ETFDH – electron-transferring-flavoprotein dehydrogenase in Equus caballus

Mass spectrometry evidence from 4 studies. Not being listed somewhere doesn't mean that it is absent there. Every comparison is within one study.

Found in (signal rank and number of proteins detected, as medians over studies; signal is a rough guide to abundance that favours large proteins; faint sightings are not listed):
- right ventricle [rank 200 of 4600 (1 study)]
- left ventricle [rank 240 of 3600 (2 studies, 180 to 290)]
- right atrium [rank 300 of 3900 (2 studies, 230 to 370)]
- left atrium [rank 370 of 3100 (3 studies, 220 to 440)]
- common digital extensor tendon [rank 2400 of 3800 (1 study)]
- superficial digital flexor tendon [rank 2700 of 4600 (1 study)]
- deep digital flexor tendon [rank 2600 of 3900 (1 study)]